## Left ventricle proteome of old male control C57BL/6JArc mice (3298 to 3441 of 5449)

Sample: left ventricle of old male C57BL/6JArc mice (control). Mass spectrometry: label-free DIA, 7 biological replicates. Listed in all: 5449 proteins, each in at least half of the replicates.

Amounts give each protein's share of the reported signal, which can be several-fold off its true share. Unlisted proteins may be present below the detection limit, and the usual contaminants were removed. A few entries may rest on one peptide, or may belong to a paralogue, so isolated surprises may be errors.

• Rangap1 Ran GTPase-activating protein 1 [P46061] | 8.9 ppm
• Higd1b HIG1 domain family member 1B [Q99JY6] | 8.9 ppm
• Ubac2 Ubiquitin-associated domain-containing protein 2 [Q8R1K1] | 8.9 ppm
• Scrib Protein scribble homolog [Q80U72] | 8.9 ppm
• Csnk1d Casein kinase I isoform delta [Q9DC28] | 8.9 ppm
• Tubal3 Tubulin alpha chain-like 3 [Q3UX10] | 8.9 ppm
• Slc25a15 Mitochondrial ornithine transporter 1 [Q9WVD5] | 8.9 ppm
• Xpo5 Exportin-5 [Q924C1] | 8.9 ppm
• Ubxn6 UBX domain-containing protein 6 [Q99PL6] | 8.9 ppm
• Timp3 Metalloproteinase inhibitor 3 [P39876] | 8.9 ppm
• Gvin1 Interferon-induced very large GTPase 1 [Q80SU7] | 8.8 ppm
• Fem1aa Protein fem-1 homolog A-A [Q9Z2G1] | 8.8 ppm
• Antkmt Adenine nucleotide translocase lysine N-methyltransferase [Q501J2] | 8.8 ppm
• Itih5 Inter-alpha-trypsin inhibitor heavy chain H5 [Q8BJD1] | 8.8 ppm
• Arrb1 Beta-arrestin-1 [Q8BWG8] | 8.8 ppm
• Supt5h Transcription elongation factor SPT5 [O55201] | 8.8 ppm
• Chtop Chromatin target of PRMT1 protein [Q9CY57] | 8.8 ppm
• Cacnb3 Voltage-dependent L-type calcium channel subunit beta-3 [P54285] | 8.8 ppm
• Acin1 Apoptotic chromatin condensation inducer in the nucleus [Q9JIX8] | 8.8 ppm
• Jam2 Junctional adhesion molecule B [Q9JI59] | 8.8 ppm
• Hcls1 Hematopoietic lineage cell-specific protein [P49710] | 8.7 ppm
• Ppp6r2 Serine/threonine-protein phosphatase 6 regulatory subunit 2 [Q8R3Q2] | 8.7 ppm
• Oxr1 Oxidation resistance protein 1 [Q4KMM3] | 8.7 ppm
• Sardh Sarcosine dehydrogenase, mitochondrial [Q99LB7] | 8.7 ppm
• Hacd3 Very-long-chain (3R)-3-hydroxyacyl-CoA dehydratase 3 [Q8K2C9] | 8.7 ppm
• Gatd1 Glutamine amidotransferase-like class 1 domain-containing protein 1 [Q8BFQ8] | 8.7 ppm
• Babam1 BRISC and BRCA1-A complex member 1 [Q3UI43] | 8.7 ppm
• S100a9 Protein S100-A9 [P31725] | 8.7 ppm
• Ggt5 Glutathione hydrolase 5 proenzyme [Q9Z2A9] | 8.7 ppm
• H6pd GDH/6PGL endoplasmic bifunctional protein [Q8CFX1] | 8.6 ppm
• Derl2 Derlin-2 [Q8BNI4] | 8.6 ppm
• Ppat Amidophosphoribosyltransferase [Q8CIH9] | 8.6 ppm
• Nectin2 Nectin-2 [P32507] | 8.6 ppm
• Rps24 Small ribosomal subunit protein eS24 [P62849] | 8.6 ppm
• Lsp1 Lymphocyte-specific protein 1 [P19973] | 8.6 ppm
• Enpp4 Bis(5'-adenosyl)-triphosphatase enpp4 [Q8BTJ4] | 8.6 ppm
• Zpr1 Zinc finger protein ZPR1 [Q62384] | 8.6 ppm
• Mtif3 Translation initiation factor IF-3, mitochondrial [Q9CZD5] | 8.6 ppm
• Arpp19 cAMP-regulated phosphoprotein 19 [P56212] | 8.6 ppm
• Snx9 Sorting nexin-9 [Q91VH2] | 8.6 ppm
• Acly ATP-citrate synthase [Q91V92] | 8.6 ppm
• Gga2 ADP-ribosylation factor-binding protein GGA2 [Q6P5E6] | 8.6 ppm
• Plcg2 1-phosphatidylinositol 4,5-bisphosphate phosphodiesterase gamma-2 [Q8CIH5] | 8.6 ppm
• Gar1 H/ACA ribonucleoprotein complex subunit 1 [Q9CY66] | 8.6 ppm
• Carm1 Histone-arginine methyltransferase CARM1 [Q9WVG6] | 8.6 ppm
• Mob1a MOB kinase activator 1A [Q921Y0] | 8.6 ppm
• Immp1l Mitochondrial inner membrane protease subunit 1 [Q9CQU8] | 8.6 ppm
• Gipc1 PDZ domain-containing protein GIPC1 [Q9Z0G0] | 8.6 ppm
• Snapin SNARE-associated protein Snapin [Q9Z266] | 8.5 ppm
• Armt1 Damage-control phosphatase ARMT1 [A6H630] | 8.5 ppm
• Fcho2 F-BAR domain only protein 2 [Q3UQN2] | 8.5 ppm
• Q0VG49 Uncharacterized protein C15orf61 homolog | 8.5 ppm
• Rbfox2 RNA binding protein fox-1 homolog 2 [Q8BP71] | 8.5 ppm
• Ufm1 Ubiquitin-fold modifier 1 [P61961] | 8.5 ppm
• Slc3a2 Amino acid transporter heavy chain SLC3A2 [P10852] | 8.5 ppm
• Icam1 Intercellular adhesion molecule 1 [P13597] | 8.5 ppm
• Slc49a4 Solute carrier family 49 member 4 [Q8BFQ6] | 8.5 ppm
• Ptprm Receptor-type tyrosine-protein phosphatase mu [P28828] | 8.5 ppm
• Exoc2 Exocyst complex component 2 [Q9D4H1] | 8.5 ppm
• Cdc42bpb Serine/threonine-protein kinase MRCK beta [Q7TT50] | 8.5 ppm
• Amdhd2 N-acetylglucosamine-6-phosphate deacetylase [Q8JZV7] | 8.5 ppm
• Cox10 Protoheme IX farnesyltransferase, mitochondrial [Q8CFY5] | 8.4 ppm
• Rcc1l RCC1-like G exchanging factor-like protein [Q9CYF5] | 8.4 ppm
• Mt1 Metallothionein-1 [P02802] | 8.4 ppm
• Eif4g3 Eukaryotic translation initiation factor 4 gamma 3 [Q80XI3] | 8.4 ppm
• Apom Apolipoprotein M [Q9Z1R3] | 8.4 ppm
• Slfn5 Schlafen family member 5 [Q8CBA2] | 8.4 ppm
• Ada Adenosine deaminase [P03958] | 8.4 ppm
• Cps1 Carbamoyl-phosphate synthase [ammonia], mitochondrial [Q8C196] | 8.4 ppm
• Cyp27a1 Sterol 26-hydroxylase, mitochondrial [Q9DBG1] | 8.4 ppm
• Sec63 Translocation protein SEC63 homolog [Q8VHE0] | 8.4 ppm
• Brox BRO1 domain-containing protein BROX [Q8K2Q7] | 8.4 ppm
• Kpna2 Importin subunit alpha-1 [P52293] | 8.3 ppm
• Baz1b Tyrosine-protein kinase BAZ1B [Q9Z277] | 8.3 ppm
• Jam3 Junctional adhesion molecule C [Q9D8B7] | 8.3 ppm
• Rap1gap2 Rap1 GTPase-activating protein 2 [Q5SVL6] | 8.3 ppm
• Myl11 Myosin regulatory light chain 11 [P97457] | 8.3 ppm
• Ptpn1 Tyrosine-protein phosphatase non-receptor type 1 [P35821] | 8.3 ppm
• Nedd4l E3 ubiquitin-protein ligase NEDD4-like [Q8CFI0] | 8.3 ppm
• Egflam Pikachurin [Q4VBE4] | 8.3 ppm
• Fam241b Protein FAM241B [Q9D882] | 8.3 ppm
• Srp14 Signal recognition particle 14 kDa protein [P16254] | 8.3 ppm
• Pnkp Bifunctional polynucleotide phosphatase/kinase [Q9JLV6] | 8.3 ppm
• Tcea3 Transcription elongation factor A protein 3 [P23881] | 8.2 ppm
• Tbc1d5 TBC1 domain family member 5 [Q80XQ2] | 8.2 ppm
• Gucy1a1 Guanylate cyclase soluble subunit alpha-1 [Q9ERL9] | 8.2 ppm
• Use1 Vesicle transport protein USE1 [Q9CQ56] | 8.2 ppm
• Prepl Prolyl endopeptidase-like [Q8C167] | 8.2 ppm
• Slc20a2 Sodium-dependent phosphate transporter 2 [Q80UP8] | 8.2 ppm
• Qtrt1 Queuine tRNA-ribosyltransferase catalytic subunit 1 [Q9JMA2] | 8.2 ppm
• Mrm3 rRNA methyltransferase 3, mitochondrial [Q5ND52] | 8.2 ppm
• D17h6s53e Uncharacterized protein C6orf47 homolog [Q9Z1R4] | 8.2 ppm
• Rab24 Ras-related protein Rab-24 [P35290] | 8.2 ppm
• Pir Pirin [Q9D711] | 8.2 ppm
• Crot Peroxisomal carnitine O-octanoyltransferase [Q9DC50] | 8.2 ppm
• Aspscr1 Tether containing UBX domain for GLUT4 [Q8VBT9] | 8.2 ppm
• Ube2d2 Ubiquitin-conjugating enzyme E2 D2 [P62838] | 8.2 ppm
• Cryzl1 Quinone oxidoreductase-like protein 1 [Q921W4] | 8.2 ppm
• Nup54 Nuclear pore complex protein Nup54 [Q8BTS4] | 8.1 ppm
• Pex7 Peroxisomal targeting signal 2 receptor [P97865] | 8.1 ppm
• Uqcc4 Ubiquinol-cytochrome c reductase complex assembly factor 4 [Q6RUT7] | 8.1 ppm
• Fasn Fatty acid synthase [P19096] | 8.1 ppm
• Pald1 Paladin [P70261] | 8.1 ppm
• Bad Bcl2-associated agonist of cell death [Q61337] | 8.1 ppm
• Skic8 Superkiller complex protein 8 [Q9ERF3] | 8.1 ppm
• CEFIP Cardiac-enriched FHL2-interacting protein [D3Z1D3] | 8.1 ppm
• Gnao1 Guanine nucleotide-binding protein G(o) subunit alpha [P18872] | 8.1 ppm
• Prpf40a Pre-mRNA-processing factor 40 homolog A [Q9R1C7] | 8.1 ppm
• Cirbp Cold-inducible RNA-binding protein [P60824] | 8.1 ppm
• Mkrn2 E3 ubiquitin-protein ligase makorin-2 [Q9ERV1] | 8.1 ppm
• Ei24 Etoposide-induced protein 2.4 [Q61070] | 8.1 ppm
• Cdk5rap3 CDK5 regulatory subunit-associated protein 3 [Q99LM2] | 8.1 ppm
• Daam1 Disheveled-associated activator of morphogenesis 1 [Q8BPM0] | 8 ppm
• Sigmar1 Sigma non-opioid intracellular receptor 1 [O55242] | 8 ppm
• Prrc2a Protein PRRC2A [Q7TSC1] | 8 ppm
• Tmem230 Transmembrane protein 230 [Q8CIB6] | 8 ppm
• Homer2 Homer protein homolog 2 [Q9QWW1] | 8 ppm
• Wdr77 Methylosome protein WDR77 [Q99J09] | 8 ppm
• Cdk4 Cyclin-dependent kinase 4 [P30285] | 8 ppm
• Arvcf Splicing regulator ARVCF [P98203] | 8 ppm
• Kif16b Kinesin-like protein KIF16B [B1AVY7] | 8 ppm
• Septin10 Septin-10 [Q8C650] | 8 ppm
• Mbl2 Mannose-binding protein C [P41317] | 8 ppm
• G3bp2 Ras GTPase-activating protein-binding protein 2 [P97379] | 8 ppm
• Ube3c Ubiquitin-protein ligase E3C [Q80U95] | 8 ppm
• Lyrm1 LYR motif-containing protein 1 [Q9CQB7] | 8 ppm
• Ssr3 Translocon-associated protein subunit gamma [Q9DCF9] | 8 ppm
• Hbs1l HBS1-like protein [Q69ZS7] | 8 ppm
• Pdcl3 Phosducin-like protein 3 [Q8BVF2] | 8 ppm
• Pfas Phosphoribosylformylglycinamidine synthase [Q5SUR0] | 8 ppm
• Nos3 Nitric oxide synthase 3 [P70313] | 8 ppm
• Exosc8 Exosome complex component RRP43 [Q9D753] | 8 ppm
• Rigi Antiviral innate immune response receptor RIG-I [Q6Q899] | 8 ppm
• Uap1 UDP-N-acetylhexosamine pyrophosphorylase [Q91YN5] | 7.9 ppm
• Tprg1l Tumor protein p63-regulated gene 1-like protein [Q9DBS2] | 7.9 ppm
• Coq2 4-hydroxybenzoate polyprenyltransferase, mitochondrial [Q66JT7] | 7.9 ppm
• Rrp8 Ribosomal RNA-processing protein 8 [Q9DB85] | 7.9 ppm
• Gtpbp6 Putative GTP-binding protein 6 [Q3U6U5] | 7.9 ppm
• Nudt14 Uridine diphosphate glucose pyrophosphatase NUDT14 [Q9D142] | 7.9 ppm
• Scamp4 Secretory carrier-associated membrane protein 4 [Q9JKV5] | 7.9 ppm
• Bclaf1 Bcl-2-associated transcription factor 1 [Q8K019] | 7.9 ppm
• Akr1c13 Aldo-keto reductase family 1 member C13 [Q8VC28] | 7.9 ppm
• Necap2 Adaptin ear-binding coat-associated protein 2 [Q9D1J1] | 7.9 ppm
• Usp13 Ubiquitin carboxyl-terminal hydrolase 13 [Q5BKP2] | 7.9 ppm